Membrane cofactor protein (CD46), Homo sapiens (entries 1 to 211 of 634)

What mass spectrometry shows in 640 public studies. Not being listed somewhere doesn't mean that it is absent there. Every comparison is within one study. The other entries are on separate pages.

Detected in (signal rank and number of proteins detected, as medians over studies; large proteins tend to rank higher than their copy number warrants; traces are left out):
  sperm — #400 of 4500 (6 studies, 230 to 1100)
  induced hepatocytes — #780 of 5900 (1 study)
  SW1463 cells — #1100 of 8600 (1 study)
  intestinal organoid monolayers (Homo sapiens with microbial community) — #960 of 6300 (1 study)
  soleus muscle — #920 of 5800 (1 study)
  colorectal cancer organoids — #990 of 6200 (3 studies, 690 to 2700)
  JHOC-5 cells — #1100 of 6900 (2 studies, 500 to 1700)
  HCT-15 cells — #1100 of 5900 (2 studies, 440 to 1700)
  GP2d cells — #1100 of 6200 (1 study)
  tonsil — #1000 of 5000 (1 study)
  LS1034 cells — #1400 of 7900 (1 study)
  iPSC-derived astrocytes — #1300 of 6900 (2 studies, 690 to 2000)
  olfactory mucosa — #950 of 3300 (1 study)
  platelets — #1000 of 3500 (4 studies, 420 to 2100)
  low-grade serous ovarian carcinoma cell lines — #1300 of 5500 (1 study)
  urine — #730 of 1700 (6 studies, 470 to 1700)
  Huh7 cells (Homo sapiens with Severe acute respiratory syndrome coronavirus 2) — #1600 of 7600 (1 study)
  Huh7 cells — #1600 of 7300 (10 studies, middle half 1400 to 2400)
  placenta barrier model — #1600 of 7000 (1 study)
  granulosa cells — #1300 of 4600 (3 studies, 1300 to 3100)
  colorectal tumor — #1600 of 7000 (2 studies, 1400 to 1800)
  3D bone model — #1100 of 3300 (1 study)
  patient-derived tumoroids — #1600 of 6600 (1 study)
  N/TERT-1 keratinocytes — #1700 of 6900 (1 study)
  HFFF2 cells — #1700 of 6700 (1 study)
  HEK293 Flp-In cells — #1900 of 8400 (1 study)
  Calu-3 cells (Homo sapiens with Severe acute respiratory syndrome coronavirus 2) — #1800 of 7400 (4 studies, 1000 to 3300)
  nasal mucosa — #1300 of 4000 (1 study)
  H441 cells — #1800 of 7600 (3 studies, 680 to 1900)
  H1944 cells — #1100 of 2700 (1 study)
  adrenal gland — #1800 of 6900 (2 studies, 1400 to 2100)
  tear fluid — #1200 of 3100 (3 studies, 930 to 1300)
  proximal tubular epithelial cells — #1700 of 6400 (1 study)
  kidney organoids — #1400 of 4200 (1 study)
  colon organoids — #1600 of 5400 (2 studies, 1500 to 1700)
  myotubes — #1500 of 4800 (1 study)
  aortic valve — #1400 of 3800 (1 study)
  LS174T cells — #1500 of 4700 (2 studies, 700 to 2400)
  coronary artery smooth muscle cells — #1400 of 4000 (1 study)
  T47D cells — #1300 of 3700 (2 studies, 580 to 2100)
  NCI-H1568 cells — #1900 of 7200 (1 study)
  gastric cancer cell lines — #2000 of 7500 (1 study)
  SNU-C5 cells (Homo sapiens with Escherichia coli) — #2200 of 9100 (1 study)
  pancreatic tumor — #2100 of 8200 (2 studies)
  OE33 cells — #1600 of 4600 (2 studies, 1100 to 2000)
  MRC-5 cells — #1800 of 5900 (1 study)
  Calu-3 cells — #2000 of 7400 (2 studies, 1700 to 2200)
  bronchoalveolar lavage fluid — #1000 of 2000 (1 study)
  colorectal adenoma — #1800 of 6300 (2 studies, 1500 to 2200)
  Flp-In T-REx 293 cells — #2100 of 8300 (1 study)
  giant cell tumor of bone cells — #2000 of 7000 (1 study)
  LP-1 cells — #2100 of 8100 (1 study)
  HT-29 cells — #2000 of 7500 (5 studies, 1900 to 4700)
  blood neutrophils — #1400 of 3500 (8 studies, middle half 830 to 1700)
  pancreatic cancer cell lines — #1400 of 3500 (1 study)
  blood platelets — #1000 of 1900 (3 studies, 1000 to 1100)
  SNU-C5 cells — #2100 of 8000 (1 study)
  trophectoderm-like cells — #2200 of 8600 (1 study)
  LS180 cells — #2500 of 11000 (1 study)
  Hep3B2.1-7 cells — #2000 of 6600 (1 study)
  bronchial epithelial cells — #1500 of 3700 (1 study)
  RPMI-8226 cells — #1900 of 6200 (2 studies, 1100 to 2700)
  SW620 cells — #2000 of 6700 (4 studies, 1400 to 2400)
  OKF6/TERT1 cells — #1600 of 4100 (1 study)
  Huh7 cells (Homo sapiens with MERS coronavirus) — #2000 of 6900 (1 study)
  prostate cancer organoids — #2100 of 7100 (1 study)
  prostate — #1200 of 2500 (2 studies, 980 to 1500)
  thoracic aorta — #2000 of 6800 (1 study)
  MDA-MB-468 cells — #2300 of 8800 (2 studies, 1900 to 2700)
  MM.1S cells — #2100 of 6900 (4 studies, 1800 to 3900)
  BT-20 cells — #2000 of 6000 (2 studies, 1800 to 2100)
  OV231 cells — #2100 of 7200 (1 study)
  lung tumor — #2000 of 6600 (3 studies, 2000 to 2100)
  SK-OV-3 cells — #1800 of 4900 (1 study)
  heart — #1600 of 4200 (1 study)
  AC16 cells — #2000 of 6500 (2 studies, 1600 to 2400)
  lung — #1900 of 5800 (3 studies, 1300 to 2100)
  OVCAR-3 cells — #2400 of 8700 (2 studies, 2300 to 2400)
  MRC-5 cells (Homo sapiens with Simian adenovirus Y25 with Severe acute respiratory syndrome coronavirus 2) — #2000 of 5900 (1 study)
  MFM223 and MDA-MB-231 cells — #2200 of 6900 (1 study)
  HepG2 cells — #2200 of 7000 (16 studies, middle half 1800 to 3000)
  DU145 cells — #2100 of 6200 (2 studies, 1400 to 2700)
  OECM-1 cells — #2200 of 6700 (1 study)
  AsPC-1 cells — #1800 of 4600 (2 studies, 1500 to 2100)
  keratinocytes — #1700 of 4100 (2 studies, 1600 to 1800)
  K029A cells — #2200 of 6600 (1 study)
  KURAMOCHI cells — #1900 of 5100 (1 study)
  synovial membrane — #2200 of 7000 (1 study)
  retinal pigment epithelium — #2300 of 7100 (1 study)
  urothelial cells (Homo sapiens with BK polyomavirus) — #2300 of 7500 (1 study)
  HGEK-16 gingival keratinocytes (Homo sapiens with Aggregatibacter actinomycetemcomitans) — #1600 of 3300 (1 study)
  EBC-1 cells — #2300 of 7100 (1 study)
  aortic smooth muscle cells — #2000 of 5300 (1 study)
  MCF10A cells — #2200 of 6800 (6 studies, 1300 to 4300)
  SiHa cells (Homo sapiens with Human papillomavirus type 16) — #1700 of 3900 (1 study)
  foreskin fibroblasts — #2300 of 7200 (1 study)
  LX-2 cells — #2300 of 7300 (2 studies, 2100 to 2600)
  22Rv1 cells — #2000 of 5600 (6 studies, 420 to 3600)
  urothelial cells — #2400 of 7500 (1 study)
  blood — #1600 of 3400 (1 study)
  fibroblasts — #2400 of 7300 (3 studies, 1100 to 3100)
  amnion — #1300 of 2100 (1 study)
  HUVEC — #2600 of 8500 (3 studies, 2500 to 3300)
  jejunal enterocytes — #2200 of 6200 (1 study)
  DLD-1 cells — #1900 of 4600 (7 studies, 1200 to 3100)
  choroid plexus organoids — #2200 of 6300 (1 study)
  CaOV3 cells — #2000 of 5000 (1 study)
  liver metastasis — #2400 of 7000 (1 study)
  OPM-2 cells — #2600 of 8100 (1 study)
  SNU-423 cells — #2300 of 6600 (1 study)
  IGROV1 cells — #2000 of 5200 (1 study)
  induced pluripotent stem cells — #2500 of 7800 (7 studies, 1300 to 5000)
  SW480 cells — #2400 of 6700 (8 studies, middle half 2000 to 2600)
  left ventricle — #2400 of 6700 (2 studies, 1200 to 3600)
  Ishikawa cells — #2100 of 5400 (2 studies, 1900 to 2400)
  pancreatic duct-like organoids — #2100 of 5200 (2 studies, 1900 to 2200)
  A549 cells (Homo sapiens with Simian adenovirus Y25 with Severe acute respiratory syndrome coronavirus 2) — #2300 of 6400 (1 study)
  pancreatic stellate cells — #1900 of 4200 (1 study)
  VCaP cells — #2300 of 6300 (2 studies, 1500 to 3100)
  LM3 cells — #2100 of 5300 (1 study)
  pericytes (Homo sapiens with Human immunodeficiency virus 1 with Severe acute respiratory syndrome coronavirus 2) — #2400 of 6500 (1 study)
  craniopharyngioma — #2100 of 5300 (1 study)
  ascending colon — #1400 of 2300 (1 study)
  pericytes (Homo sapiens with Severe acute respiratory syndrome coronavirus 2) — #2400 of 6500 (1 study)
  enteroids — #2400 of 6300 (1 study)
  mesangial cells — #2500 of 6800 (1 study)
  HPNE cells — #2100 of 4900 (1 study)
  kidney — #2400 of 6400 (1 study)
  cardiac endothelial cells — #2800 of 8400 (1 study)
  BxPC-3 cells — #1500 of 2400 (1 study)
  HGEK-16 gingival keratinocytes (Homo sapiens with Aggregatibacter aphrophilus) — #1700 of 3300 (1 study)
  bone marrow mesenchymal stem cells — #2500 of 7100 (1 study)
  skin mast cells — #1600 of 2900 (1 study)
  HaCaT cells — #2600 of 7100 (4 studies, 2100 to 4400)
  fibroblasts (Homo sapiens with Human betaherpesvirus 5) — #2500 of 6900 (1 study)
  Huh7 cells (Homo sapiens with SARS coronavirus) — #2400 of 6500 (1 study)
  H460 cells — #2500 of 6500 (1 study)
  adipose tissue mast cells — #1700 of 3000 (1 study)
  ARPE-19 cells — #2500 of 6600 (2 studies, 2000 to 3000)
  LM2 cells — #2700 of 7400 (1 study)
  KM12C cells — #2600 of 6800 (1 study)
  A549-hACE2 cells (Homo sapiens with Severe acute respiratory syndrome coronavirus 2) — #2500 of 6700 (1 study)
  A549 cells (Homo sapiens with Influenza A virus) — #2900 of 8800 (2 studies, 2300 to 3500)
  peripheral blood mononuclear cells — #2500 of 6300 (3 studies, 1700 to 2500)
  colon — #2100 of 4600 (4 studies, 1500 to 2900)
  HMy2.C1R cells — #2800 of 7700 (1 study)
  neutrophils — #1700 of 2800 (3 studies, 1600 to 1800)
  placenta — #1600 of 2500 (1 study)
  osteosarcoma cells — #2600 of 7100 (1 study)
  astrocytes — #2300 of 5600 (1 study)
  A549-hACE2 cells — #2600 of 6700 (1 study)
  293T cells — #2700 of 7600 (1 study)
  valve interstitial cells — #2800 of 7600 (1 study)
  osteoblasts — #2700 of 7100 (1 study)
  Capan-2 cells — #1900 of 3700 (2 studies, 1500 to 2400)
  colon mucosa — #2100 of 4200 (3 studies, 1300 to 2500)
  blood outgrowth endothelial cells — #2900 of 8300 (1 study)
  HPAF-II cells — #2000 of 3800 (2 studies, 1700 to 2300)
  A673 cells — #2500 of 5900 (2 studies, 1500 to 3500)
  HPAC cells — #2500 of 6100 (1 study)
  PL45 cells — #1600 of 2500 (1 study)
  293T cells (Homo sapiens with Severe acute respiratory syndrome coronavirus 2) — #2800 of 7600 (1 study)
  endothelial colony forming cells — #3000 of 8300 (1 study)
  interventricular septum — #2400 of 5400 (1 study)
  KYSE-270 cells — #3000 of 8300 (1 study)
  A549-ACE2 cells (Homo sapiens with Severe acute respiratory syndrome-related coronavirus) — #2500 of 5700 (1 study)
  CHME3 cells — #2000 of 3800 (1 study)
  colon goblet cells — #2700 of 6800 (1 study)
  HGEK-16 gingival keratinocytes (Homo sapiens with Aggregatibacter aphrophilus with Aggregatibacter actinomycetemcomitans) — #1900 of 3300 (1 study)
  hepatic stellate cells — #2600 of 6400 (1 study)
  SU.86.86 cells — #2900 of 7900 (1 study)
  PANC-1 cells — #2800 of 7200 (4 studies, 2500 to 3400)
  SK-N-BE(2) cells — #2900 of 7600 (1 study)
  astrocytes (Homo sapiens with Human immunodeficiency virus 1 with Severe acute respiratory syndrome coronavirus 2) — #2500 of 5600 (1 study)
  tumor — #2600 of 6200 (1 study)
  metastatic pancreatic ductal adenocarcinoma tumor — #2800 of 7000 (1 study)
  HaCaT cells (Homo sapiens with Human alphaherpesvirus 1) — #2500 of 5800 (1 study)
  MCF-7 cells — #2800 of 7200 (11 studies, middle half 2600 to 3500)
  AGS cells — #2400 of 5300 (3 studies, 2300 to 2900)
  CD4+ T cells — #2900 of 7700 (2 studies, 2800 to 3100)
  U2OS cells — #2700 of 6700 (10 studies, middle half 2500 to 3400)
  astrocytes (Homo sapiens with Severe acute respiratory syndrome coronavirus 2) — #2500 of 5600 (1 study)
  nasal epithelium ALI culture — #2200 of 4300 (1 study)
  cerebral cortex — #2600 of 6200 (2 studies, 2000 to 3300)
  MDA-MB-231 cells — #2600 of 6000 (14 studies, middle half 2100 to 3200)
  skin-derived mast cells — #2200 of 4100 (1 study)
  pancreas — #2700 of 6200 (1 study)
  SEM cells — #3100 of 8100 (1 study)
  Caco-2 cells — #2400 of 5200 (5 studies, 2100 to 3700)
  MV4-11 cells — #2900 of 7400 (3 studies, 1200 to 5000)
  Kasumi-1 cells — #2300 of 4500 (1 study)
  iPSC-derived macrophages — #3200 of 9100 (1 study)
  myocardium — #2600 of 6000 (1 study)
  RMG-1 cells — #1700 of 2500 (1 study)
  MIA PaCa-2 cells — #2700 of 6500 (6 studies, 2400 to 3100)
  Caco-2 cells (Homo sapiens with Severe acute respiratory syndrome coronavirus 2) — #2400 of 5100 (4 studies, 2200 to 2800)
  SeAx cells — #2000 of 3500 (1 study)
  HFFF2 cells (Homo sapiens with Human betaherpesvirus 5) — #2800 of 6800 (1 study)
  NIH:OVCAR-3 cells — #2400 of 4900 (1 study)
  A549-ACE2 cells — #2700 of 6000 (2 studies, 2600 to 2700)
  KM12 cells — #2600 of 5500 (2 studies, 1900 to 3200)
  kidney tubular epithelial cells — #3300 of 9200 (1 study)
  CD4+CCR6+ T cells — #2400 of 5000 (1 study)
  Panc 10.05 cells — #2600 of 5500 (1 study)
  KM12L4a cells — #2600 of 5600 (1 study)
  A-498 cells — #3000 of 7400 (1 study)
  HMC3 cells — #3100 of 8100 (2 studies, 1500 to 4700)
  A549-ACE2 cells (Homo sapiens with Severe acute respiratory syndrome coronavirus 2) — #2700 of 6000 (2 studies)
  T-ALL cells — #3000 of 7500 (1 study)
  esophagus — #2700 of 5900 (2 studies, 2100 to 3300)
  A549 cells (Homo sapiens with Severe acute respiratory syndrome coronavirus 2) — #2600 of 5500 (2 studies, 2300 to 2900)